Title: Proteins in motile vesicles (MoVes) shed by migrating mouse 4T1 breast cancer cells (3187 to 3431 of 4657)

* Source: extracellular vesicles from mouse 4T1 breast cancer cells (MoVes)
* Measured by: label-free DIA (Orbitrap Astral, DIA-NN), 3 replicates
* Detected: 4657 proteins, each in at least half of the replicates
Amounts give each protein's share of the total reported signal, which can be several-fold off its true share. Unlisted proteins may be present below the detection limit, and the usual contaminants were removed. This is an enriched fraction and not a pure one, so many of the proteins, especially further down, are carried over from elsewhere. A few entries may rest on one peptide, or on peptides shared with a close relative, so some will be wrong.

symbol	protein_name	abundance (ppm)	seen_in
Neu1	Sialidase-1	11	3/3
Cwc27	Spliceosome-associated protein CWC27 homolog	11	2/3
Galnt11	Polypeptide N-acetylgalactosaminyltransferase 11	11	3/3
Mlkl	Mixed lineage kinase domain-like protein	11	3/3
Gfpt1	Glutamine--fructose-6-phosphate aminotransferase [isomerizing] 1	11	3/3
Eif2s2	Eukaryotic translation initiation factor 2 subunit 2	11	3/3
Bckdhb	2-oxoisovalerate dehydrogenase subunit beta, mitochondrial	11	3/3
Paip1	Polyadenylate-binding protein-interacting protein 1	11	3/3
Gapdhs	Glyceraldehyde-3-phosphate dehydrogenase, testis-specific	11	3/3
Tmpo	Lamina-associated polypeptide 2, isoforms alpha/zeta	11	3/3
Pcnx3	Pecanex-like protein 3	11	3/3
Slc35a3	UDP-N-acetylglucosamine transporter	11	3/3
Vac14	Protein VAC14 homolog	11	3/3
Tor2a	Torsin-2A	11	3/3
Ptrh2	Peptidyl-tRNA hydrolase 2, mitochondrial	11	3/3
Chordc1	Cysteine and histidine-rich domain-containing protein 1	11	3/3
Smpd1	Sphingomyelin phosphodiesterase	11	3/3
Pithd1	PITH domain-containing protein 1	11	3/3
Rab25	Ras-related protein Rab-25	11	3/3
Scfd2	Sec1 family domain-containing protein 2	11	2/3
Alkbh1	Nucleic acid dioxygenase ALKBH1	11	3/3
Ppp2cb	Serine/threonine-protein phosphatase 2A catalytic subunit beta isoform	11	3/3
Ube2c	Ubiquitin-conjugating enzyme E2 C	11	3/3
Plk1	Serine/threonine-protein kinase PLK1	11	3/3
Sin3a	Paired amphipathic helix protein Sin3a	11	2/3
Mprip	Myosin phosphatase Rho-interacting protein	11	3/3
Gspt1	Eukaryotic peptide chain release factor GTP-binding subunit ERF3A	11	3/3
Tagln3	Transgelin-3	11	3/3
Usp9x	Ubiquitin carboxyl-terminal hydrolase 9X	11	3/3
Ctdspl	CTD small phosphatase-like protein	11	3/3
Cad	Multifunctional protein CAD	11	3/3
Bag6	Large proline-rich protein BAG6	11	3/3
Aco1	Cytoplasmic aconitate hydratase	11	3/3
Ca13	Carbonic anhydrase 13	11	3/3
Arsg	Arylsulfatase G	11	3/3
Elavl1	ELAV-like protein 1	11	3/3
Atp8b2	Phospholipid-transporting ATPase ID	11	3/3
Lyset	Lysosomal enzyme trafficking factor	11	3/3
Cavin1	Caveolae-associated protein 1	11	3/3
Gclc	Glutamate--cysteine ligase catalytic subunit	11	3/3
Bub3	Mitotic checkpoint protein BUB3	11	3/3
Cops8	COP9 signalosome complex subunit 8	11	3/3
Ddx19a	ATP-dependent RNA helicase DDX19A	11	3/3
Pef1	Peflin	11	3/3
Micu1	Calcium uptake protein 1, mitochondrial	11	3/3
Tmem222	Transmembrane protein 222	11	3/3
Arfgef1	Brefeldin A-inhibited guanine nucleotide-exchange protein 1	11	3/3
Ppp2r5c	Serine/threonine-protein phosphatase 2A 56 kDa regulatory subunit gamma isoform	11	3/3
Prkar2a	cAMP-dependent protein kinase type II-alpha regulatory subunit	11	3/3
Dnaaf10	Dynein axonemal assembly factor 10	11	3/3
Arhgef40	Rho guanine nucleotide exchange factor 40	10	3/3
Pars2	Probable proline--tRNA ligase, mitochondrial	10	3/3
Add3	Gamma-adducin	10	3/3
Farsa	Phenylalanine--tRNA ligase alpha subunit	10	3/3
Khdrbs1	KH domain-containing, RNA-binding, signal transduction-associated protein 1	10	2/3
Ube2v2	Ubiquitin-conjugating enzyme E2 variant 2	10	3/3
Afg1l	AFG1-like ATPase	10	3/3
Ptpn6	Tyrosine-protein phosphatase non-receptor type 6	10	3/3
Arf2	ADP-ribosylation factor 2	10	3/3
Slc19a1	Reduced folate transporter	10	3/3
Micall1	MICAL-like protein 1	10	3/3
Sec23a	Protein transport protein Sec23A	10	3/3
Trit1	tRNA dimethylallyltransferase	10	3/3
Wdr5	WD repeat-containing protein 5	10	3/3
Clip1	CAP-Gly domain-containing linker protein 1	10	3/3
Top2a	DNA topoisomerase 2-alpha	10	3/3
Gak	Cyclin-G-associated kinase	10	3/3
Pnpo	Pyridoxine-5'-phosphate oxidase	10	3/3
Smpd2	Sphingomyelin phosphodiesterase 2	10	3/3
Gpat4	Glycerol-3-phosphate acyltransferase 4	10	3/3
Cc2d1a	Coiled-coil and C2 domain-containing protein 1A	10	3/3
Trappc3	Trafficking protein particle complex subunit 3	10	3/3
Hk2	Hexokinase-2	10	3/3
Mto1	5-taurinomethyluridine-[tRNA] synthase subunit MTO1, mitochondrial	10	3/3
Gstm1	Glutathione S-transferase Mu 1	10	3/3
Abcf1	ATP-binding cassette sub-family F member 1	10	3/3
Akt1	RAC-alpha serine/threonine-protein kinase	10	3/3
Qars1	Glutamine--tRNA ligase	10	3/3
Krit1	Krev interaction trapped protein 1	10	3/3
Sting1	Stimulator of interferon genes protein	10	3/3
Nudt5	ADP-sugar pyrophosphatase	10	3/3
Gcn1	Stalled ribosome sensor GCN1	10	3/3
Fggy	FGGY carbohydrate kinase domain-containing protein	10	3/3
Nae1	NEDD8-activating enzyme E1 regulatory subunit	10	3/3
Prkacb	cAMP-dependent protein kinase catalytic subunit beta	10	3/3
Prkag2	5'-AMP-activated protein kinase subunit gamma-2	10	3/3
D2hgdh	D-2-hydroxyglutarate dehydrogenase, mitochondrial	10	3/3
Lrch4	Leucine-rich repeat and calponin homology domain-containing protein 4	10	2/3
Rtl9	Retrotransposon Gag-like protein 9	10	3/3
Ap4e1	AP-4 complex subunit epsilon-1	10	2/3
Rubcn	Run domain Beclin-1-interacting and cysteine-rich domain-containing protein	10	3/3
Scfd1	Sec1 family domain-containing protein 1	10	3/3
Dnph1	5-hydroxymethyl-dUMP N-hydrolase	10	3/3
Csde1	Cold shock domain-containing protein E1	10	3/3
Asap2	Arf-GAP with SH3 domain, ANK repeat and PH domain-containing protein 2	10	3/3
Hmgcr	3-hydroxy-3-methylglutaryl-coenzyme A reductase	10	3/3
Hsdl2	Hydroxysteroid dehydrogenase-like protein 2	10	3/3
St6gal1	Beta-galactoside alpha-2,6-sialyltransferase 1	10	3/3
Erh	Enhancer of rudimentary homolog	10	3/3
Cyld	Ubiquitin carboxyl-terminal hydrolase CYLD	10	3/3
Naa15	N-alpha-acetyltransferase 15, NatA auxiliary subunit	10	3/3
Nhsl3	NHS-like protein 3	10	3/3
Anapc5	Anaphase-promoting complex subunit 5	10	3/3
Ammecr1	Nuclear protein AMMECR1	10	2/3
Arhgef18	Rho guanine nucleotide exchange factor 18	10	2/3
P01631	Ig kappa chain V-II region 26-10	10	2/3
Dnajc7	DnaJ homolog subfamily C member 7	10	3/3
Ppfibp1	Liprin-beta-1	10	3/3
Adrm1	Proteasomal ubiquitin receptor ADRM1	10	3/3
Eps15	Epidermal growth factor receptor substrate 15	10	3/3
Cul1	Cullin-1	10	3/3
Lig3	DNA ligase 3	10	3/3
Clgn	Calmegin	10	2/3
Prnp	Major prion protein	10	3/3
Inpp5k	Inositol polyphosphate 5-phosphatase K	10	3/3
Efnb2	Ephrin-B2	9.9	3/3
Zmym2	Zinc finger MYM-type protein 2	9.9	3/3
Muc4	Mucin-4	9.9	3/3
Arhgef5	Rho guanine nucleotide exchange factor 5	9.9	3/3
Rnf130	E3 ubiquitin-protein ligase RNF130	9.9	3/3
Bag2	BAG family molecular chaperone regulator 2	9.9	3/3
Dkc1	H/ACA ribonucleoprotein complex subunit DKC1	9.9	3/3
Srp14	Signal recognition particle 14 kDa protein	9.9	3/3
Nherf2	Na(+)/H(+) exchange regulatory cofactor NHE-RF2	9.9	3/3
Psmc4	26S proteasome regulatory subunit 6B	9.9	3/3
Ilf2	Interleukin enhancer-binding factor 2	9.9	3/3
Rps11	Small ribosomal subunit protein uS17	9.9	3/3
Hectd1	E3 ubiquitin-protein ligase HECTD1	9.9	3/3
Sfpq	Splicing factor, proline- and glutamine-rich	9.8	3/3
Copg1	Coatomer subunit gamma-1	9.8	3/3
Csf1r	Macrophage colony-stimulating factor 1 receptor	9.8	3/3
Rab27b	Ras-related protein Rab-27B	9.8	3/3
Wasf1	Actin-binding protein WASF1	9.8	3/3
Drg1	Developmentally-regulated GTP-binding protein 1	9.8	3/3
Atp6v1d	V-type proton ATPase subunit D	9.8	3/3
Zdhhc3	Palmitoyltransferase ZDHHC3	9.8	3/3
Camlg	Guided entry of tail-anchored proteins factor CAMLG	9.8	3/3
Prkca	Protein kinase C alpha type	9.8	3/3
Ipo9	Importin-9	9.8	3/3
Magi3	Membrane-associated guanylate kinase, WW and PDZ domain-containing protein 3	9.8	3/3
Frg1	Protein FRG1	9.7	3/3
Mrps14	Small ribosomal subunit protein uS14m	9.7	3/3
Ldhc	L-lactate dehydrogenase C chain	9.7	3/3
Metap1	Methionine aminopeptidase 1	9.7	3/3
Larp1	La-related protein 1	9.7	3/3
Smad3	Mothers against decapentaplegic homolog 3	9.7	3/3
Wars1	Tryptophan--tRNA ligase, cytoplasmic	9.7	3/3
Trim72	Tripartite motif-containing protein 72	9.7	3/3
Fgfr2	Fibroblast growth factor receptor 2	9.7	3/3
Srsf3	Serine/arginine-rich splicing factor 3	9.7	3/3
Heatr5a	HEAT repeat-containing protein 5A	9.7	3/3
Prpsap1	Phosphoribosyl pyrophosphate synthase-associated protein 1	9.7	3/3
Rock1	Rho-associated protein kinase 1	9.7	3/3
Ubac2	Ubiquitin-associated domain-containing protein 2	9.7	3/3
Tk1	Thymidine kinase, cytosolic	9.7	3/3
Nbea	Neurobeachin	9.7	3/3
Rock2	Rho-associated protein kinase 2	9.7	3/3
Prkd3	Serine/threonine-protein kinase D3	9.6	2/3
Uso1	General vesicular transport factor p115	9.6	3/3
Crlf2	Cytokine receptor-like factor 2	9.6	3/3
Nars2	Asparaginyl-tRNA synthetase	9.6	3/3
Asl	Argininosuccinate lyase	9.6	3/3
Cops6	COP9 signalosome complex subunit 6	9.6	3/3
Gys1	Glycogen [starch] synthase, muscle	9.6	3/3
Mtrf1l	Peptide chain release factor 1-like, mitochondrial	9.6	3/3
Glmn	Glomulin	9.6	2/3
Tmem144	Transmembrane protein 144	9.6	3/3
Nploc4	Nuclear protein localization protein 4 homolog	9.6	3/3
Tnfaip2	Tumor necrosis factor alpha-induced protein 2	9.6	3/3
Gmfb	Glia maturation factor beta	9.6	3/3
Hnrnpm	Heterogeneous nuclear ribonucleoprotein M	9.6	3/3
Pde6d	Retinal rod rhodopsin-sensitive cGMP 3',5'-cyclic phosphodiesterase subunit delta	9.6	3/3
Nampt	Nicotinamide phosphoribosyltransferase	9.6	3/3
Stambpl1	AMSH-like protease	9.5	3/3
Hs3st1	Heparan sulfate glucosamine 3-O-sulfotransferase 1	9.5	2/3
Nup50	Nuclear pore complex protein Nup50	9.5	2/3
Tcea1	Transcription elongation factor A protein 1	9.5	3/3
Rin3	Ras and Rab interactor 3	9.5	3/3
Lrp5	Low-density lipoprotein receptor-related protein 5	9.5	3/3
Idua	Alpha-L-iduronidase	9.5	3/3
Plaa	Phospholipase A-2-activating protein	9.4	3/3
Txndc9	Thioredoxin domain-containing protein 9	9.4	3/3
Adipoq	Adiponectin	9.4	3/3
Rrp12	RRP12-like protein	9.4	2/3
Plcg2	1-phosphatidylinositol 4,5-bisphosphate phosphodiesterase gamma-2	9.4	3/3
Tmem120a	Transmembrane protein 120A	9.4	3/3
Arl6ip5	PRA1 family protein 3	9.4	3/3
Cul2	Cullin-2	9.4	3/3
Sfxn5	Sideroflexin-5	9.4	3/3
Wnt10a	Protein Wnt-10a	9.4	3/3
Cdc27	Cell division cycle protein 27 homolog	9.4	2/3
Vamp4	Vesicle-associated membrane protein 4	9.3	3/3
Tmem62	Transmembrane protein 62	9.3	3/3
Rps6ka4	Ribosomal protein S6 kinase alpha-4	9.3	2/3
Lrp12	Low-density lipoprotein receptor-related protein 12	9.3	3/3
Smchd1	Structural maintenance of chromosomes flexible hinge domain-containing protein 1	9.3	2/3
Pals1	Protein PALS1	9.3	3/3
Golph3	Golgi phosphoprotein 3	9.3	3/3
Ppp6c	Serine/threonine-protein phosphatase 6 catalytic subunit	9.3	3/3
Prpf8	Pre-mRNA-processing-splicing factor 8	9.3	3/3
Thnsl1	Threonine synthase-like 1	9.3	3/3
Dhx15	ATP-dependent RNA helicase DHX15	9.2	3/3
Ccm2	Cerebral cavernous malformations protein 2 homolog	9.2	3/3
Marveld3	MARVEL domain-containing protein 3	9.2	3/3
Zdhhc13	Palmitoyltransferase ZDHHC13	9.2	3/3
Btd	Biotinidase	9.2	3/3
Hnrnpc	Heterogeneous nuclear ribonucleoproteins C1/C2	9.2	3/3
Lrp10	Low-density lipoprotein receptor-related protein 10	9.2	3/3
Pcyt2	Ethanolamine-phosphate cytidylyltransferase	9.2	3/3
Top2b	DNA topoisomerase 2-beta	9.2	3/3
Dhx9	ATP-dependent RNA helicase A	9.1	3/3
Tnfaip3	Tumor necrosis factor alpha-induced protein 3	9.1	3/3
Ubl4a	Ubiquitin-like protein 4A	9.1	3/3
Pus7	Pseudouridylate synthase 7 homolog	9.1	3/3
Ssrp1	FACT complex subunit SSRP1	9.1	3/3
Mybbp1a	Myb-binding protein 1A	9.1	3/3
Gmds	GDP-mannose 4,6 dehydratase	9.1	3/3
Alg2	Alpha-1,3/1,6-mannosyltransferase ALG2	9.1	3/3
Smyd5	Protein-lysine N-trimethyltransferase SMYD5	9.1	3/3
Josd1	Josephin-1	9.1	3/3
Gtpbp3	5-taurinomethyluridine-[tRNA] synthase subunit GTPB3, mitochondrial	9.1	3/3
S100a16	Protein S100-A16	9.1	3/3
Emc4	ER membrane protein complex subunit 4	9.1	3/3
Shc1	SHC-transforming protein 1	9.1	3/3
Wdr12	Ribosome biogenesis protein WDR12	9.1	3/3
Arhgef10l	Rho guanine nucleotide exchange factor 10-like protein	9.1	3/3
Stk16	Serine/threonine-protein kinase 16	9.1	3/3
Ndufv3	NADH dehydrogenase [ubiquinone] flavoprotein 3, mitochondrial	9.1	3/3
Rxylt1	Ribitol-5-phosphate xylosyltransferase 1	9.1	3/3
Exoc1	Exocyst complex component 1	9.1	3/3
Pacs1	Phosphofurin acidic cluster sorting protein 1	9.1	3/3
Aars2	Alanine--tRNA ligase, mitochondrial	9	3/3
Mapk3	Mitogen-activated protein kinase 3	9	3/3
Nqo1	NAD(P)H dehydrogenase [quinone] 1	9	3/3
Ppp1r13l	RelA-associated inhibitor	9	3/3
Nmral1	NmrA-like family domain-containing protein 1	9	3/3
Slc25a19	Mitochondrial thiamine pyrophosphate carrier	9	3/3
Inppl1	Phosphatidylinositol 3,4,5-trisphosphate 5-phosphatase 2	9	3/3
Atp8b1	Phospholipid-transporting ATPase IC	9	3/3
Pptc7	Protein phosphatase PTC7 homolog	9	3/3
Eea1	Early endosome antigen 1	9	3/3
Stam2	Signal transducing adapter molecule 2	9	3/3
Hip1r	Huntingtin-interacting protein 1-related protein	9	3/3
Sorbs1	Sorbin and SH3 domain-containing protein 1	9	3/3
Anxa9	Annexin A9	9	3/3